Title: 4-hydroxy-tetrahydrodipicolinate synthase (dapA2), Clostridioides difficile

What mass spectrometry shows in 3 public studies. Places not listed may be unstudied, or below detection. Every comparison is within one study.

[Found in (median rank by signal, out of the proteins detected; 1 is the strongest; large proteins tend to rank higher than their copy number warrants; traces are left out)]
- cultured cells | no. 430 of 1600 (3 studies, 160 to 510)
- cultured cells (Clostridioides difficile with Agathobacter rectalis) | no. 900 of 1700 (1 study)

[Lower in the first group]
- Clostridioides difficile 630 grown anaerobically in mGAM medium | co-culture with Agathobacter rectalis vs mono-culture | 2.3-fold (n=4)